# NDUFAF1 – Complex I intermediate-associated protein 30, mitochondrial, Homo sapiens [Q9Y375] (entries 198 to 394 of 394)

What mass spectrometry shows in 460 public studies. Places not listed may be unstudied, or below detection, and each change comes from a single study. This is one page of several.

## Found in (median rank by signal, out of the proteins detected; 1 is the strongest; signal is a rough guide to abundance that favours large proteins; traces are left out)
- induced neurons; rank 4100 of 7600 (3 studies)
- iPSC-derived retinal pigment epithelium; rank 4100 of 7600 (1 study)
- iPSC-derived neural cells; rank 4300 of 8300 (1 study)
- NALM-6 cells; rank 4300 of 8100 (1 study)
- A375R cells; rank 3600 of 5600 (1 study)
- cultured cancer cells; rank 4300 of 8300 (1 study)
- THP-1 macrophages; rank 3600 of 5600 (3 studies, 2300 to 3800)
- SUM159PT cells; rank 3600 of 5600 (3 studies, 3500 to 3600)
- breast tumor; rank 3600 of 5700 (2 studies, 2800 to 4400)
- pancreatic neuroendocrine neoplasm; rank 4000 of 7000 (1 study)
- HFFF2 cells; rank 3900 of 6700 (1 study)
- kidney tubulointerstitium; rank 4000 of 6800 (1 study)
- LS174T cells; rank 3700 of 6000 (1 study)
- Caco-2 cells; rank 4000 of 7100 (2 studies, 3100 to 5000)
- jejunal enterocytes; rank 3800 of 6200 (1 study)
- K562 cells; rank 4000 of 7000 (11 studies, middle half 3700 to 4300)
- GP2d cells; rank 3800 of 6200 (1 study)
- MRC-5 cells (Homo sapiens with Simian adenovirus Y25 with Severe acute respiratory syndrome coronavirus 2); rank 3700 of 5900 (1 study)
- induced pluripotent stem cells; rank 4200 of 7700 (10 studies, middle half 3900 to 4500)
- HUVEC; rank 3900 of 6500 (3 studies, 3500 to 6300)
- A-498 cells; rank 4200 of 7400 (1 study)
- HEK293 Flp-In cells; rank 4500 of 8400 (1 study)
- vertebra bone marrow; rank 3600 of 5400 (1 study)
- MDA-MB-231-LM2 cells; rank 3700 of 5600 (1 study)
- hTERT RPE-1 cells; rank 4300 of 7800 (2 studies, 2800 to 5800)
- MRC-5 cells; rank 3800 of 5900 (1 study)
- anterior lens capsule; rank 3600 of 5500 (1 study)
- MIA PaCa-2 cells; rank 3900 of 6100 (7 studies, 3300 to 4200)
- HT-29 cells; rank 4500 of 8300 (4 studies, 2800 to 5500)
- pericytes (Homo sapiens with Severe acute respiratory syndrome coronavirus 2); rank 4000 of 6500 (1 study)
- pelvis bone marrow; rank 3600 of 5500 (1 study)
- primary hepatocytes; rank 3600 of 5400 (2 studies, 3300 to 4000)
- DAOY cells; rank 4100 of 7000 (1 study)
- K029A cells; rank 4000 of 6600 (1 study)
- OVCAR-3 cells; rank 4600 of 8700 (2 studies, 3600 to 5600)
- prostate cancer organoids; rank 4200 of 7100 (1 study)
- A549 cells; rank 4300 of 7400 (9 studies, middle half 3400 to 4900)
- LP-1 cells; rank 4500 of 8100 (1 study)
- SU.86.86 cells; rank 4400 of 7900 (1 study)
- iPSC-derived neurons; rank 4500 of 8100 (3 studies, 3900 to 4800)
- pericytes (Homo sapiens with Human immunodeficiency virus 1 with Severe acute respiratory syndrome coronavirus 2); rank 4000 of 6500 (1 study)
- MCF10A cells; rank 4300 of 7200 (5 studies, 3100 to 4600)
- iPSC-derived myoblasts; rank 3800 of 5700 (1 study)
- BT-549 cells; rank 4300 of 7200 (2 studies, 3900 to 4600)
- Mast97 cells; rank 4700 of 8700 (1 study)
- OVCAR-8 cells; rank 4000 of 6300 (2 studies, 3900 to 4200)
- U2OS cells; rank 4500 of 7800 (6 studies, 3200 to 6300)
- EGI-1 cells; rank 3900 of 5800 (1 study)
- LPS141 cells; rank 4100 of 6600 (1 study)
- HAP1 cells; rank 4300 of 7100 (7 studies, 2800 to 5400)
- H460 cells; rank 4100 of 6500 (1 study)
- embryoid bodies; rank 4400 of 7200 (1 study)
- MEG-01 cells; rank 4400 of 7300 (2 studies, 4000 to 4800)
- jejunal mucosa; rank 4100 of 6400 (1 study)
- A2780 cells; rank 4500 of 7600 (2 studies, 4400 to 4500)
- pericytes; rank 4200 of 6500 (1 study)
- glioblastoma cells; rank 4800 of 8700 (2 studies, 3400 to 6300)
- VCaP cells; rank 4400 of 7100 (1 study)
- stem cell-derived cerebral organoids; rank 3900 of 5600 (1 study)
- D283 Med cells; rank 5100 of 9600 (1 study)
- LS1034 cells; rank 4700 of 7900 (1 study)
- MAST109 cells; rank 4900 of 8700 (1 study)
- transplanted colon organoids; rank 4300 of 6700 (1 study)
- iPSC-derived dopaminergic neurons; rank 4900 of 8800 (1 study)
- foreskin fibroblasts; rank 4500 of 7200 (1 study)
- T24 cells; rank 4600 of 7700 (2 studies, 3900 to 5400)
- iPSC-derived endothelial cells; rank 4400 of 6700 (1 study)
- ovarian clear cell carcinoma cells; rank 4200 of 6100 (1 study)
- iPSC-derived midbrain dopaminergic neurons; rank 4400 of 6800 (2 studies, 4300 to 4600)
- WM239A cells; rank 4500 of 7200 (1 study)
- OV81.2 cells; rank 4600 of 7200 (1 study)
- metastatic pancreatic ductal adenocarcinoma tumor; rank 4500 of 7000 (1 study)
- kidney cortex; rank 4200 of 6200 (1 study)
- COR-L24 cells; rank 5000 of 8500 (1 study)
- Calu-3 cells; rank 4600 of 7400 (1 study)
- hippocampal graft (Homo sapiens with Mus musculus); rank 4700 of 7600 (1 study)
- OPM-2 cells; rank 4900 of 8100 (1 study)
- EBC-1 cells; rank 4600 of 7100 (1 study)
- microglia; rank 4600 of 7200 (1 study)
- colon cancer cells; rank 4300 of 6100 (1 study)
- SK-MEL-147 cells; rank 4900 of 8000 (1 study)
- pancreatic islets; rank 4600 of 6900 (1 study)
- Caco-2 cells (Homo sapiens with Severe acute respiratory syndrome coronavirus 2); rank 4400 of 6300 (2 studies, 3700 to 5100)
- MCF7 and T47D cells; rank 4800 of 7400 (1 study)
- A549 cells (Homo sapiens with Influenza A virus); rank 5200 of 8800 (2 studies, 4700 to 5700)
- skin tumor; rank 4500 of 6500 (1 study)
- renal proximal tubular epithelial cells (Homo sapiens with BK polyomavirus); rank 4500 of 6400 (1 study)
- iPSC-derived astrocytes (Homo sapiens with JC polyomavirus); rank 4900 of 7600 (1 study)
- NCI-H2030 cells; rank 5000 of 7900 (1 study)
- kidney tubular epithelial cells; rank 5400 of 9200 (1 study)
- white matter; rank 4700 of 6900 (1 study)
- NCI-H660 cells; rank 5500 of 9500 (1 study)
- colon organoids; rank 4900 of 7500 (1 study)
- cholangiocytes; rank 4900 of 7500 (1 study)
- KM12 cells; rank 4700 of 6700 (1 study)
- embryonic stem cells; rank 5200 of 8100 (4 studies, 4000 to 5700)
- Ewing sarcoma cells; rank 4900 of 7300 (1 study)
- lung; rank 5700 of 9800 (2 studies, 4800 to 6700)
- colorectal tumor; rank 5800 of 10000 (1 study)
- Calu-3 cells (Homo sapiens with Severe acute respiratory syndrome coronavirus 2); rank 5000 of 7400 (2 studies)
- mobilized peripheral blood CD34+ cells; rank 5300 of 8300 (1 study)
- neural stem cells; rank 5400 of 8400 (2 studies, 4300 to 6500)
- LM2 cells; rank 5000 of 7400 (1 study)
- leukemic stem/progenitor cells; rank 5200 of 7800 (1 study)
- IMR-90 cells; rank 5100 of 7500 (1 study)
- HMy2.C1R cells; rank 5200 of 7700 (1 study)
- trophectoderm-like cells; rank 5700 of 8600 (1 study)
- lymphoma cell lines; rank 6000 of 9100 (1 study)
- aortic endothelial cells; rank 5900 of 8600 (1 study)
- brain endothelial cells; rank 5800 of 8500 (1 study)

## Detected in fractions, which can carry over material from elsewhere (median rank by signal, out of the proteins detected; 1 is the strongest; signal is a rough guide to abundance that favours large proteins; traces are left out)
- foreskin fibroblasts, cytoplasm; rank 630 of 5900 (1 study)
- MOLM-13 cells, mitochondria; rank 420 of 2100 (1 study)
- SH-SY5Y cells, mitochondria; rank 550 of 3000 (1 study)
- HCT116 cells, mitochondria; rank 560 of 2700 (1 study)
- HEK293T cells, mitochondria; rank 760 of 2800 (2 studies)
- HEK293 cells, mitochondria; rank 1200 of 6900 (3 studies, 980 to 1300)
- HAP1 cells, mitochondria; rank 790 of 2700 (1 study)
- fibroblasts, organelles; rank 1900 of 6700 (1 study)

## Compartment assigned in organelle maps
- mitochondrion; U2OS cells, NCI-H1568 cells, NCI-H1975 cells, NCI-H2009 cells, NCI-H727 cells, Flp-In 293 cells, MRC-5 cells, fibroblasts, HFFF2 cells, HEK293 cells, THP-1 cells, iNeurons

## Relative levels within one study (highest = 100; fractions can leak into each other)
- esophagus cancer cell lines 100, upper aerodigestive tract cancer cell lines 86, prostate cancer cell lines 77, endometrium cancer cell lines 75, down to haematopoietic and lymphoid cancer cell lines 52
- T47D cells 100, HCC1419 cells 77, MCF7 cells 63, CAL-51 cells 57, down to BT-20 cells 40
- HCC2157 cells 100, HCC1937 cells 87, MDA-MB-453 cells 82, MDA-MB-468 cells 77, down to SUM185PE cells 45
- RKO cells 100, HT-29 cells 80, induced pluripotent stem cells 53
- HEL92.1.7 cells 100, MOLM-13 cells 99, PL-21 cells 98, OCI-AML3 cells 88, down to U-937 cells 48
- SH-4 cells 100, SK-MEL-1 cells 82, RPMI-7951 cells 80, A375 cells 70, down to SK-MEL-3 cells 36
- TT cells 100, KYSE-270 cells 42, SU.86.86 cells 40, COR-L24 cells 37
- HEK293T cells 100, RPE1 cells 83, HCT116 cells 64, U2OS cells 36
- Hep3B cells 100, HuH-1 cells 98, SNU-182 cells 98, PH5CH hepatocytes 93, down to SNU-387 cells 34
- LPS141 cells 100, NCI-H1975 cells 98, Jurkat cells 84, BLM cells 75, down to SK-MEL-2 cells 31
- Hep3B cells 100, HuH-1 cells 99, SNU-182 cells 97, PH5CH cells 92, down to SNU-387 cells 34
- fractions of MDA-MB-231 cells: motile vesicles 100, blebbisomes 75, large extracellular vesicles 22, small extracellular vesicles 2

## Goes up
- 22Rv1 prostate cancer cells vs benign RWPE-1 cells, both in MEM, in human 22Rv1 prostate cancer cells vs human RWPE-1 benign prostate epithelial cells: 1.9x (n=3)
- EBV infection (2 days) vs uninfected, in primary B cells isolated from human peripheral blood and cultured: 1.5x (n=3)
- EBV infection (4 days) vs uninfected, in primary B cells isolated from human peripheral blood and cultured: 2x (n=3)
- EBV infection (7 days) vs uninfected, in primary B cells isolated from human peripheral blood and cultured: 1.9x (n=3)
- EBV infection (14 days) vs uninfected, in primary B cells isolated from human peripheral blood and cultured: 2x (n=3)
- EBV infection (28 days) vs uninfected, in primary B cells isolated from human peripheral blood and cultured: 2.2x (n=3)
- cortical organoids (BrainPhys medium) vs undifferentiated iPSCs, in 10-week cortical organoids differentiated from human induced pluripotent stem cells vs human induced pluripotent stem cells (UCLiOO017-A-1 line): 1.8x (n=3)
- HCMV infection (72 h) vs mock, in ZAP knockout cells, in human HFF-1 foreskin fibroblasts: 1.5x (n=4)
- induced hepatocytes vs iPSCs, both control, in induced hepatocytes differentiated from human iPSCs in culture vs human induced pluripotent stem cells: 1.5x (n=5)
- Ngn2-induced neurons (18 days) vs hiPSCs, in human hiPSC-derived Ngn2-induced neurons vs human hiPSCs: 7x (n=2)
- day 60 vs day 5 of maturation, wild type, in human iPSC-derived cardiomyocytes: 4.2x (n=3)
- day 17 of differentiation vs day 0 iPSCs, in human Ff-I01 iPSCs differentiated into hepatocyte-like cells in 2D culture: 2.6x (n=2)
- day 21 of differentiation vs day 0 iPSCs, in human Ff-I01 iPSCs differentiated into hepatocyte-like cells in 2D culture: 1.7x (n=3)
- differentiation day 4 (96 h) vs proliferating myoblasts (day -1), in immortalized human KM155C25 skeletal muscle satellite cells: 1.4x (n=3)
- hepatocellular carcinoma vs intrahepatic cholangiocarcinoma on normal liver, in fresh-frozen tumour tissue from patients with liver or bile duct cancers: 3x (n=6)
- lymphocyte-rich hepatocellular carcinoma vs adjacent normal tissue, in formalin-fixed paraffin-embedded liver tissue from patients with hepatocellular carcinoma: 2.3x (n=13)
- LNCaP prostate cancer cells vs benign RWPE-1 cells, both in MEM, in human LNCaP prostate cancer cells vs human RWPE-1 benign prostate epithelial cells: 1.7x (n=3)
- co-culture with neural progenitor cells vs spheroids alone, in human MCF-7 breast cancer cells FACS-sorted from 3D spheroids: 1.8x (n=4)
- interferon gamma (M1 polarisation) vs M-CSF-only control, in surface proteins of human monocyte-derived macrophages differentiated in culture from CD14+ blood monocytes: 3.9x (n=2)
- interleukin-4 (M2a polarisation) vs M-CSF-only control, in surface proteins of human monocyte-derived macrophages differentiated in culture from CD14+ blood monocytes: 3.4x (n=2)
- day 59 duct-like organoids vs day 13 pancreatic progenitors, in pancreatic cells differentiated in vitro from human embryonic stem cell line HUES8: 1.9x (n=3)
- differentiation for 10 days vs undifferentiated, wild type, in human SH-SY5Y neuroblastoma cells: 1.8x (n=3)
- long-term endurance training vs untrained, in men, in vastus lateralis skeletal muscle of adult men: 1.5x (n=9)
- MVA infection (12 h) vs mock-infected (12 h), in PMA-differentiated human THP-1 macrophages: 1.5x (n=2)
- MVA infection with cytosine arabinoside (12 h) vs mock-infected (12 h), in PMA-differentiated human THP-1 macrophages: 1.4x (n=2)

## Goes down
- osteogenic induction for 14 days vs growth medium (day 0), mock control cells, in human ASC/TERT1 adipose-derived mesenchymal stem cells carrying an empty vector: 1.8x (n=3)
- RS-35d (20 µM, 24 h) vs DMSO vehicle, in human BxPC-3 pancreatic ductal adenocarcinoma cells: 2.7x (n=3)
- IMT1 (96 h) vs untreated, in cultured human cancer cells: 1.9x (n=5)
- day 43 vs day 0 of differentiation, in human cerebral organoids derived from stem cells: 1.4x (n=4)
- day 70 vs day 0 of differentiation, in human cerebral organoids derived from stem cells: 1.7x (n=4)
- day 120 vs day 0 of differentiation, in human cerebral organoids derived from stem cells: 1.8x (n=4)
- GC7 vs untreated, in human DU145 prostate cancer cells: quantified only in DU145 control (n=3)
- GTPBP8 knockout vs wild type, in mitochondria isolated from human HEK293 cells: 3.1x (n=3)
- COX6B1 knockout vs wild type, in human HEK293 cells: 1.9x (n=3)
- NDUFAF1 knockout vs wild type, in human HEK293T cells: quantified only in wild type (n=3)
- elesclomol with CuCl2 vs vehicle (DMSO), in human HT-1080 fibrosarcoma cells: 1.4x (n=3)
- 25 µM mitragynine (24 h) vs DMSO vehicle, in human HT-29 colorectal adenocarcinoma cells: quantified only in vehicle control (n=5)
- day 7 of neuronal differentiation vs undifferentiated iPSCs, in human KOLF2.1J iPSCs differentiated into neurons in culture: 2x (n=5)
- day 9 of differentiation vs day 0 iPSCs, in human Ff-I01 iPSCs differentiated into hepatocyte-like cells in 2D culture: 1.6x (n=3)
- GC7 vs untreated, in human LNCaP prostate cancer cells: 2.6x (n=3)
- long-term estrogen-deprived (LTED) vs parental, both serum-starved and unstimulated, in human MCF7 breast cancer cells: 1.7x (n=3)
- long-term estrogen-deprived (LTED) cells in their own estrogen-free medium vs parental cells in normal medium, in human MCF7 breast cancer cells: 1.8x (n=3)
- long-term estrogen deprivation vs parental regular medium, in human MCF7 breast cancer cells: 1.9x (n=3)
- diclofenac (6 h) vs untreated, in primary human hepatocytes in culture: 1.6x (n=3)
- interleukin-6 plus diclofenac vs interleukin-6 alone (6 h), in primary human hepatocytes in culture: 1.6x (n=3)
- 10 µM TBBPA vs DMSO (4 days), in in vitro differentiated human SGBS adipocytes: 2.1x (n=4)
- 10 µM TBBPA vs DMSO (8 days), in in vitro differentiated human SGBS adipocytes: 5x (n=4)
- 10 µM TCBPA vs DMSO (8 days), in in vitro differentiated human SGBS adipocytes: 2x (n=4)

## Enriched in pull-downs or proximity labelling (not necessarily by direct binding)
- TMEM126A-Flag pull-down vs wild-type control, digitonin, in anti-FLAG pull-downs from human cultured cells: quantified only in TMEM126A-Flag Dig (n=3)
- NDUFA9 pull-down vs mitochondrial-targeted control, empty vector, DMSO, in streptavidin pull-downs of mitochondrial fractions from human cultured cells expressing TurboID (BF) fusions: 2.5x (n=3)
- GFP-METTL9 pull-down vs GFP alone, in GFP-Trap pull-downs from human HEK-293 T-REx Flp-In cells: quantified only in GFP-METTL9 (n=3)
- FLAG-SFXN4 pull-down vs control pull-down, in anti-FLAG pull-downs from human HEK293 cells: 820x (n=3)
- GTPBP8-BirA* vs mitochondrial targeting sequence-BirA* control, in streptavidin pull-downs of biotinylated proteins from mitochondria of human HEK293 Flp-In T-REx cells expressing BirA* fusions: 3.8x (n=3)
- MTS-APEX2 labelling pull-down vs negative control, in streptavidin pull-downs of biotin-labelled proteins from human HEK293 cells expressing mitochondrial matrix-targeted APEX2: quantified only in MTS-APEX2 (n=3)
- COA1-FLAG pull-down vs parental cells without FLAG, Triton X-100 solubilisation, in anti-FLAG pull-downs from human HEK293T cells: 52x (n=3)
- organic solvent extraction of cross-linked nucleic acid-protein complexes vs total cell lysate, in human 293T cells: 3.9x (n=3)
- AFG3L2-His pull-down vs cells without His-tagged bait, in anti-His pull-downs from human HEK293T Flp-In T-REx cells after DSP cross-linking and digitonin lysis: 6x (n=4)
- AFG3L2 E408Q-His pull-down vs cells without His-tagged bait, in anti-His pull-downs from human HEK293T Flp-In T-REx cells after DSP cross-linking and digitonin lysis: 4.5x (n=4)
- FLAG-GFP PPP2R1A pull-down vs FLAG-GFP alone, in FLAG-GFP tandem affinity purifications from human MCF10A cells: quantified only in MCF10A PPP2R1A (n=3)

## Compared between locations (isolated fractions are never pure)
- membrane/organelle fraction vs cytosol, resting cells, in Homo sapiens CD4+ T cells: 7.9x higher (n=3)
- hepatic stellate cells vs hepatocytes, in Homo sapiens: 4.8x lower (n=3)
- HLE cells vs PH5CH hepatocytes, in Homo sapiens: 2.1x lower (n=3)
- liver sinusoidal endothelial cells vs hepatocytes, in Homo sapiens: 5.3x lower (n=3)
- MoVes vs small EVs, in extracellular vesicles from human MDA-MB-231 breast cancer cells: 54x higher (n=3)
- RKO cells vs iPSCs, in Homo sapiens: 1.9x higher (n=3)

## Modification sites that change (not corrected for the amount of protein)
- Y92 tyrosine phosphorylation (Q9Y375): CSK inhibitor (15 min) vs DMSO, in human HBL1 B-cell lymphoma cells: 1.5x higher (n=3)